## Protein content of human LNCaP androgen-independent prostate cancer cells [1-280 of 6736]

LNCaP is a human prostate adenocarcinoma cell line that depends on androgen; the androgen-independent (AI) derivative models castration-resistant prostate cancer, which grows despite androgen-deprivation therapy. Whole-cell lysates of control cells and of cells in which the gene for THEM6 was deleted by CRISPR were pooled here. THEM6 is a membrane protein of the endoplasmic reticulum (ER) from the thioesterase superfamily that helps maintain ether lipid levels.

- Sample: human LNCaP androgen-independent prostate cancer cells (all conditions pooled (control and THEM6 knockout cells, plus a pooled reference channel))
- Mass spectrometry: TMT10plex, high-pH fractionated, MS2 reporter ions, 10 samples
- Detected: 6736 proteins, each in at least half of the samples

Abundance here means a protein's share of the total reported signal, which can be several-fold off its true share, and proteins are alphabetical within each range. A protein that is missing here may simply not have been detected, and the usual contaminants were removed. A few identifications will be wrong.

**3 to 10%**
gene,accession,description
H2BC5/H2BC14,P58876,Histone H2B type 1-D
H3C15/H3C1/H3-4/…,Q71DI3,Histone H3.2

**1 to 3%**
gene,accession,protein_name
ACTG1/ACTB,P63261,"Actin, cytoplasmic 2"
EEF1A1P5/EEF1A1,Q5VTE0,Putative elongation factor 1-alpha-like 3
GAPDH,P04406,Glyceraldehyde-3-phosphate dehydrogenase
H1-4/H1-3,P10412,Histone H1.4
H2AC12/H2AC18/H2AC11/…,Q96KK5,Histone H2A type 1-H
H4C1,P62805,Histone H4
HSP90AA1,P07900,Heat shock protein HSP 90-alpha

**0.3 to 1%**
gene,protein_id,description
AHNAK,Q09666,Neuroblast differentiation-associated protein AHNAK
ALDOA,P04075,Fructose-bisphosphate aldolase A
CALR,P27797,Calreticulin
EEF1G,P26641,Elongation factor 1-gamma
EEF2,P13639,Elongation factor 2
ENO1,P06733,Alpha-enolase
FASN,P49327,Fatty acid synthase
FLNB,O75369,Filamin-B
GPI,P06744,Glucose-6-phosphate isomerase
H1-5,P16401,Histone H1.5
HMGB1,P09429,High mobility group protein B1
HSP90AB1,P08238,Heat shock protein HSP 90-beta
HSP90B1,P14625,Endoplasmin
HSPA5,P11021,Endoplasmic reticulum chaperone BiP
HSPA8,P11142,Heat shock cognate 71 kDa protein
HSPD1,P10809,"60 kDa heat shock protein, mitochondrial"
KRT18,P05783,"Keratin, type I cytoskeletal 18"
KRT8,P05787,"Keratin, type II cytoskeletal 8"
MYH9,P35579,Myosin-9
NCL,P19338,Nucleolin
NME2/NME2P1,P22392,Nucleoside diphosphate kinase B
NPM1,P06748,Nucleophosmin
P4HB,P07237,Protein disulfide-isomerase
PKM,P14618,Pyruvate kinase PKM
PPIA,P62937,Peptidyl-prolyl cis-trans isomerase A
PRDX1,Q06830,Peroxiredoxin-1
PRDX2,P32119,Peroxiredoxin-2
TUBA1B,P68363,Tubulin alpha-1B chain
TUBB4B,P68371,Tubulin beta-4B chain
UBA52,P62987,Ubiquitin-ribosomal protein eL40 fusion protein
YWHAE,P62258,14-3-3 protein epsilon

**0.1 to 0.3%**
gene,protein_id,protein_name
AARS1,P49588,"Alanine--tRNA ligase, cytoplasmic"
ACTN4,O43707,Alpha-actinin-4
AHCY,P23526,Adenosylhomocysteinase
ANXA5,P08758,Annexin A5
ATP2B1,P20020,Plasma membrane calcium-transporting ATPase 1
ATP5F1A,P25705,"ATP synthase F(1) complex subunit alpha, mitochondrial"
ATP5F1B,P06576,"ATP synthase F(1) complex subunit beta, mitochondrial"
CCT2,P78371,T-complex protein 1 subunit beta
CCT4,P50991,T-complex protein 1 subunit delta
CCT6A,P40227,T-complex protein 1 subunit zeta
CCT7,Q99832,T-complex protein 1 subunit eta
CCT8,P50990,T-complex protein 1 subunit theta
CFL1,P23528,Cofilin-1
CKB,P12277,Creatine kinase B-type
DSP,P15924,Desmoplakin
DYNC1H1,Q14204,Cytoplasmic dynein 1 heavy chain 1
ECHS1,P30084,"Enoyl-CoA hydratase, mitochondrial"
EIF3A,Q14152,Eukaryotic translation initiation factor 3 subunit A
EIF4A1,P60842,Eukaryotic initiation factor 4A-I
EIF4G1,Q04637,Eukaryotic translation initiation factor 4 gamma 1
EPHX1,P07099,Epoxide hydrolase 1
FLNA,P21333,Filamin-A
GANAB,Q14697,Neutral alpha-glucosidase AB
GLUD1/GLUD2,P00367,"Glutamate dehydrogenase 1, mitochondrial"
H1-2,P16403,Histone H1.2
H2BC21,Q16778,Histone H2B type 2-E
HNRNPA0,Q13151,Heterogeneous nuclear ribonucleoprotein A0
HNRNPA1,P09651,Heterogeneous nuclear ribonucleoprotein A1
HNRNPA2B1,P22626,Heterogeneous nuclear ribonucleoproteins A2/B1
HNRNPC,P07910,Heterogeneous nuclear ribonucleoproteins C1/C2
HNRNPK,P61978,Heterogeneous nuclear ribonucleoprotein K
HNRNPM,P52272,Heterogeneous nuclear ribonucleoprotein M
HNRNPU,Q00839,Heterogeneous nuclear ribonucleoprotein U
HSPA1B/HSPA1A,P0DMV9,Heat shock 70 kDa protein 1B
HSPA9,P38646,"Stress-70 protein, mitochondrial"
HSPB1,P04792,Heat shock protein beta-1
HSPE1,P61604,"10 kDa heat shock protein, mitochondrial"
IDH1,O75874,Isocitrate dehydrogenase [NADP] cytoplasmic
LDHA,P00338,L-lactate dehydrogenase A chain
LDHB,P07195,L-lactate dehydrogenase B chain
LMNA,P02545,Prelamin-A/C
LMNB1,P20700,Lamin-B1
MAP4,P27816,Microtubule-associated protein 4
MDH2,P40926,"Malate dehydrogenase, mitochondrial"
NUMA1,Q14980,Nuclear mitotic apparatus protein 1
PABPC1/PABPC3,P11940,Polyadenylate-binding protein 1
PAICS,P22234,Bifunctional phosphoribosylaminoimidazole carboxylase/phosphoribosylaminoimidazole succinocarboxamide synthetase
PARK7,Q99497,Parkinson disease protein 7
PARP1,P09874,Poly [ADP-ribose] polymerase 1
PDIA3,P30101,Protein disulfide-isomerase A3
PDIA4,P13667,Protein disulfide-isomerase A4
PFN1,P07737,Profilin-1
PGK1,P00558,Phosphoglycerate kinase 1
PHGDH,O43175,D-3-phosphoglycerate dehydrogenase
PLEC,Q15149,Plectin
PPIB,P23284,Peptidyl-prolyl cis-trans isomerase B
PRKDC,P78527,DNA-dependent protein kinase catalytic subunit
RAN,P62826,GTP-binding nuclear protein Ran
RANBP2,P49792,E3 SUMO-protein ligase RanBP2
RBMX,P38159,"RNA-binding motif protein, X chromosome"
RPL10/RPL10L,P27635,Large ribosomal subunit protein uL16
RPL12,P30050,Large ribosomal subunit protein uL11
RPL13,P26373,Large ribosomal subunit protein eL13
RPL13A,P40429,Large ribosomal subunit protein uL13
RPL15,P61313,Large ribosomal subunit protein eL15
RPL23,P62829,Large ribosomal subunit protein uL14
RPL23A,P62750,Large ribosomal subunit protein uL23
RPL24,P83731,Large ribosomal subunit protein eL24
RPL28,P46779,Large ribosomal subunit protein eL28
RPL3,P39023,Large ribosomal subunit protein uL3
RPL4,P36578,Large ribosomal subunit protein uL4
RPL5,P46777,Large ribosomal subunit protein uL18
RPL6,Q02878,Large ribosomal subunit protein eL6
RPL7,P18124,Large ribosomal subunit protein uL30
RPL7A,P62424,Large ribosomal subunit protein eL8
RPL8,P62917,Large ribosomal subunit protein uL2
RPLP0/RPLP0P6,P05388,Large ribosomal subunit protein uL10
RPN1,P04843,Dolichyl-diphosphooligosaccharide--protein glycosyltransferase subunit 1
RPS11,P62280,Small ribosomal subunit protein uS17
RPS13,P62277,Small ribosomal subunit protein uS15
RPS16,P62249,Small ribosomal subunit protein uS9
RPS19,P39019,Small ribosomal subunit protein eS19
RPS2,P15880,Small ribosomal subunit protein uS5
RPS25,P62851,Small ribosomal subunit protein eS25
RPS3,P23396,Small ribosomal subunit protein uS3
RPS3A,P61247,Small ribosomal subunit protein eS1
RPS4X,P62701,"Small ribosomal subunit protein eS4, X isoform"
RPS6,P62753,Small ribosomal subunit protein eS6
RPS7,P62081,Small ribosomal subunit protein eS7
RPS9,P46781,Small ribosomal subunit protein uS4
RRBP1,Q9P2E9,Ribosome-binding protein 1
SELENBP1,Q13228,Methanethiol oxidase
SERBP1,Q8NC51,SERPINE1 mRNA-binding protein 1
SET,Q01105,Protein SET
SFPQ,P23246,"Splicing factor, proline- and glutamine-rich"
SLC25A3,Q00325,Solute carrier family 25 member 3
SLC25A6,P12236,ADP/ATP translocase 3
SND1,Q7KZF4,Staphylococcal nuclease domain-containing protein 1
SOD1,P00441,Superoxide dismutase [Cu-Zn]
TALDO1,P37837,Transaldolase
TCP1,P17987,T-complex protein 1 subunit alpha
TPI1,P60174,Triosephosphate isomerase
TPM3,P06753,Tropomyosin alpha-3 chain
UBA1,P22314,Ubiquitin-like modifier-activating enzyme 1
VCP,P55072,Transitional endoplasmic reticulum ATPase
VDAC1,P21796,Non-selective voltage-gated ion channel VDAC1
XRCC5,P13010,X-ray repair cross-complementing protein 5
XRCC6,P12956,X-ray repair cross-complementing protein 6
YWHAQ,P27348,14-3-3 protein theta
YWHAZ,P63104,14-3-3 protein zeta/delta

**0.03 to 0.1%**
gene_name,protein_id,protein_name
ACADVL,P49748,"Very long-chain specific acyl-CoA dehydrogenase, mitochondrial"
ACAT1,P24752,"Acetyl-CoA acetyltransferase, mitochondrial"
ACLY,P53396,ATP-citrate synthase
ACO2,Q99798,"Aconitate hydratase, mitochondrial"
ANK3,Q12955,Ankyrin-3
ANP32A,P39687,Acidic leucine-rich nuclear phosphoprotein 32 family member A
ANXA6,P08133,Annexin A6
APRT,P07741,Adenine phosphoribosyltransferase
ATIC,P31939,Bifunctional purine biosynthesis protein ATIC
ATP5MC2,Q06055,"ATP synthase F(0) complex subunit C2, mitochondrial"
BCAP31,P51572,B-cell receptor-associated protein 31
BTF3,P20290,Transcription factor BTF3
CAD,P27708,Multifunctional protein CAD
CALM3/CALM2/CALM1,P0DP25,Calmodulin-3
CAND1,Q86VP6,Cullin-associated NEDD8-dissociated protein 1
CANX,P27824,Calnexin
CCT3,P49368,T-complex protein 1 subunit gamma
CCT5,P48643,T-complex protein 1 subunit epsilon
CD9,P21926,CD9 antigen
CKAP4,Q07065,Cytoskeleton-associated protein 4
CLTC,Q00610,Clathrin heavy chain 1
CPNE3,O75131,Copine-3
CS,O75390,"Citrate synthase, mitochondrial"
CSE1L,P55060,Exportin-2
CTNNA1,P35221,Catenin alpha-1
DBI,P07108,Acyl-CoA-binding protein
DDX39A,O00148,ATP-dependent RNA helicase DDX39A
DDX5,P17844,Probable ATP-dependent RNA helicase DDX5
DHX9,Q08211,ATP-dependent RNA helicase A
DLD,P09622,"Dihydrolipoyl dehydrogenase, mitochondrial"
ECH1,Q13011,"Delta(3,5)-Delta(2,4)-dienoyl-CoA isomerase, mitochondrial"
EEF1B2,P24534,Elongation factor 1-beta
EEF1D,P29692,Elongation factor 1-delta
EIF4B,P23588,Eukaryotic translation initiation factor 4B
EIF4H,Q15056,Eukaryotic translation initiation factor 4H
EPRS1,P07814,Bifunctional glutamate/proline--tRNA ligase
FH,P07954,"Fumarate hydratase, mitochondrial"
FKBP4,Q02790,Peptidyl-prolyl cis-trans isomerase FKBP4
FOLH1,Q04609,Glutamate carboxypeptidase 2
GCN1,Q92616,Stalled ribosome sensor GCN1
GMPS,P49915,GMP synthase [glutamine-hydrolyzing]
GOT2,P00505,"Aspartate aminotransferase, mitochondrial"
H2AX,P16104,Histone H2AX
HADHA,P40939,"Trifunctional enzyme subunit alpha, mitochondrial"
HADHB,P55084,"Trifunctional enzyme subunit beta, mitochondrial"
HDLBP,Q00341,Vigilin
HMGB2,P26583,High mobility group protein B2
HMGN2,P05204,Non-histone chromosomal protein HMG-17
HNRNPD,Q14103,Heterogeneous nuclear ribonucleoprotein D0
HNRNPUL2,Q1KMD3,Heterogeneous nuclear ribonucleoprotein U-like protein 2
HSPA4,P34932,Heat shock 70 kDa protein 4
HSPA6,P17066,Heat shock 70 kDa protein 6
HSPH1,Q92598,Heat shock protein 105 kDa
HYOU1,Q9Y4L1,Hypoxia up-regulated protein 1
ILF2,Q12905,Interleukin enhancer-binding factor 2
ILF3,Q12906,Interleukin enhancer-binding factor 3
IMMT,Q16891,MICOS complex subunit MIC60
IMPDH2,P12268,Inosine-5'-monophosphate dehydrogenase 2
KHDRBS1,Q07666,"KH domain-containing, RNA-binding, signal transduction-associated protein 1"
KHSRP,Q92945,Far upstream element-binding protein 2
KPNB1,Q14974,Importin subunit beta-1
LMNB2,Q03252,Lamin-B2
LRPPRC,P42704,"Leucine-rich PPR motif-containing protein, mitochondrial"
MACROH2A1,O75367,Core histone macro-H2A.1
MATR3,P43243,Matrin-3
MCM6,Q14566,DNA replication licensing factor MCM6
MDH1,P40925,"Malate dehydrogenase, cytoplasmic"
MIA3,Q5JRA6,Transport and Golgi organization protein 1 homolog
MTHFD1,P11586,"C-1-tetrahydrofolate synthase, cytoplasmic"
MYH10,P35580,Myosin-10
MYO6,Q9UM54,Unconventional myosin-VI
NASP,P49321,Nuclear autoantigenic sperm protein
NOLC1,Q14978,Nucleolar and coiled-body phosphoprotein 1
NONO,Q15233,Non-POU domain-containing octamer-binding protein
NQO1,P15559,NAD(P)H dehydrogenase [quinone] 1
PA2G4,Q9UQ80,Proliferation-associated protein 2G4
PCBP2,Q15366,Poly(rC)-binding protein 2
PDCD6IP,Q8WUM4,Programmed cell death 6-interacting protein
PDIA6,Q15084,Protein disulfide-isomerase A6
PEBP1,P30086,Phosphatidylethanolamine-binding protein 1
PGD,P52209,"6-phosphogluconate dehydrogenase, decarboxylating"
PHB2,Q99623,Prohibitin-2
PRDX6,P30041,Peroxiredoxin-6
PTBP1,P26599,Polypyrimidine tract-binding protein 1
RAB1B/RAB1C,Q9H0U4,Ras-related protein Rab-1B
RACK1,P63244,Small ribosomal subunit protein RACK1
RPL10A,P62906,Large ribosomal subunit protein uL1
RPL11,P62913,Large ribosomal subunit protein uL5
RPL19,P84098,Large ribosomal subunit protein eL19
RPL21,P46778,Large ribosomal subunit protein eL21
RPL27,P61353,Large ribosomal subunit protein eL27
RPL31,P62899,Large ribosomal subunit protein eL31
RPL35,P42766,Large ribosomal subunit protein uL29
RPL35A,P18077,Large ribosomal subunit protein eL33
RPL9,P32969,Large ribosomal subunit protein uL6
RPLP2,P05387,Large ribosomal subunit protein P2
RPS10,P46783,Small ribosomal subunit protein eS10
RPS18,P62269,Small ribosomal subunit protein uS13
RPS24,P62847,Small ribosomal subunit protein eS24
RPS8,P62241,Small ribosomal subunit protein eS8
RPSA,P08865,Small ribosomal subunit protein uS2
SHMT2,P34897,"Serine hydroxymethyltransferase, mitochondrial"
SLC25A5,P05141,ADP/ATP translocase 2
SMC1A,Q14683,Structural maintenance of chromosomes protein 1A
SMC2,O95347,Structural maintenance of chromosomes protein 2
SMC3,Q9UQE7,Structural maintenance of chromosomes protein 3
SORD,Q00796,Sorbitol dehydrogenase
SRSF3,P84103,Serine/arginine-rich splicing factor 3
SSB,P05455,Lupus La protein
STIP1,P31948,Stress-induced-phosphoprotein 1
STMN1,P16949,Stathmin
SUPT16H,Q9Y5B9,FACT complex subunit SPT16
SYNCRIP,O60506,Heterogeneous nuclear ribonucleoprotein Q
TBCA,O75347,Tubulin-specific chaperone A
TFRC,P02786,Transferrin receptor protein 1
TKT,P29401,Transketolase
TLN1,Q9Y490,Talin-1
TOP1,P11387,DNA topoisomerase 1
TPR,P12270,Nucleoprotein TPR
TRIM28,Q13263,Transcription intermediary factor 1-beta
TUBB,P07437,Tubulin beta chain
TUFM,P49411,"Elongation factor Tu, mitochondrial"
TXN,P10599,Thioredoxin
UGDH,O60701,UDP-glucose 6-dehydrogenase
VARS1,P26640,Valine--tRNA ligase
VCL,P18206,Vinculin
VDAC2,P45880,Non-selective voltage-gated ion channel VDAC2
WDR11,Q9BZH6,WD repeat-containing protein 11
YARS1,P54577,"Tyrosine--tRNA ligase, cytoplasmic"
YBX1,P67809,Y-box-binding protein 1

Histones, translation factors, glycolytic enzymes and cytosolic chaperones dominate the top of the list, as expected for a whole-cell lysate. ER-resident chaperones and folding enzymes (endoplasmin, BiP, protein disulfide-isomerase, calreticulin) rank highly, as do the luminal epithelial keratins 8 and 18 and fatty acid synthase, which fits the strongly lipogenic character of prostate cancer cells.